Zfyve27 (Protrudin) in Rattus norvegicus

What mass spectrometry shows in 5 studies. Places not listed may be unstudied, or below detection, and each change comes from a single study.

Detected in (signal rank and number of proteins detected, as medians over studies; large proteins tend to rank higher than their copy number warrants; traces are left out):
spinal cord | no. 3800 of 6200 (3 studies, 2300 to 4200)
INS-1E cells | no. 6400 of 10000 (1 study)

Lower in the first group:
rat INS-1E insulinoma cells; thapsigargin 200 nM (4 h) vs untreated: 2x (n=2)
rat INS-1E insulinoma cells; thapsigargin 200 nM (16 h) vs untreated: 2.8x (n=2)
rat INS-1E insulinoma cells; thapsigargin 200 nM (24 h) vs untreated: 2.9x (n=2)

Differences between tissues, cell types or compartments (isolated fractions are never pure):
Rattus norvegicus INS-1E cells; membrane fraction vs total lysate: 1.5x higher (n=3)